## Saccharomyces cerevisiae YPR063C (Uncharacterized protein YPR063C) [Q12160]

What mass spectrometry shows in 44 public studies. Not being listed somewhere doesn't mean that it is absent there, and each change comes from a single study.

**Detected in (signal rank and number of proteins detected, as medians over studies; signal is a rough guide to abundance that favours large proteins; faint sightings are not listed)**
* cultured cells — rank 1600 of 3500 (31 studies, middle half 1200 to 2000)
* colonies — rank 1500 of 2500 (1 study)

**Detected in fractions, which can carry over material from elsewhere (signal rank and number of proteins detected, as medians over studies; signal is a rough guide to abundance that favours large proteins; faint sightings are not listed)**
* cultured cells, vacuolar membrane — rank 360 of 2600 (1 study)
* cultured cells, 6,000 g pellet — rank 500 of 4000 (1 study)
* cultured cells, mitochondria — rank 540 of 2900 (2 studies, 510 to 560)
* cultured cells, 3,000 g pellet — rank 650 of 3900 (1 study)
* cultured cells, 12,000 g pellet — rank 670 of 3600 (1 study)
* cultured cells, 1,000 g pellet — rank 720 of 3900 (1 study)
* cultured cells, ER membranes, Elo3 immunoisolation — rank 600 of 2100 (1 study)
* cultured cells, insoluble fraction — rank 870 of 3000 (2 studies, 800 to 950)

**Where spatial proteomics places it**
* endoplasmic reticulum — yeast cells

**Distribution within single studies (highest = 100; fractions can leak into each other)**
* fractions of cultured cells: ER membranes, Rtn1 immunoisolation 100, carbonate-washed membranes 19, crude membranes 9, whole 5
* fractions of cultured cells: 6,000 g pellet 100, 3,000 g pellet 80, 1,000 g pellet 63, 12,000 g pellet 48, down to 24,000 g pellet 18

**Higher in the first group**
* Saccharomyces cerevisiae cells grown on synthetic minimal glucose medium for 24 h; PMR1 deletion vs wild type: 1.3x (n=3)

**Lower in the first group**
* wild-type Saccharomyces cerevisiae cells grown in SCD medium; tunicamycin (4 h) vs untreated: 1.6x (n=4)
* Saccharomyces cerevisiae cells; 42 °C for 60 min vs 25 °C, wild type: 1.9x (n=3)
* Saccharomyces cerevisiae cells; 37 °C for 60 min vs 25 °C, wild type: 1.8x (n=3)
* Saccharomyces cerevisiae cells; 42 °C for 60 min vs 25 °C, Hsf1-depleted Msn2/4-deleted cells: 1.8x (n=3)
* clarified lysate of Saccharomyces cerevisiae BY4742 cells from log-phase culture; desiccated and rehydrated soluble fraction vs total lysate: 3.7x (n=3)
* whole-cell homogenate of Saccharomyces cerevisiae (strain SSY122) cells grown in SCD medium; 8 mM DTT (2 h) vs untreated: 1.7x (n=3)
* haploid Saccharomyces cerevisiae cells grown in SCD medium; prior heat shock vs no heat shock, 1 h glucose starvation with antimycin A: 1.8x (n=4)

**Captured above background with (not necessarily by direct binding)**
* cobalt-affinity pull-downs from UV-irradiated Saccharomyces cerevisiae W303 cells; His-Hsc82 pull-down vs untagged strain pull-down: quantified only in His-Hsc82 WT (n=3)

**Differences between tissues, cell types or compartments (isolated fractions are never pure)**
* Saccharomyces cerevisiae cells expressing Elo3 bait grown in SCD complete medium; Elo3-isolated ER membranes vs whole cell lysate: 13x higher (n=3)
* Saccharomyces cerevisiae cells expressing Rtn1 bait grown in SCD complete medium; Rtn1-isolated ER membranes vs whole cell lysate: 10x higher (n=3)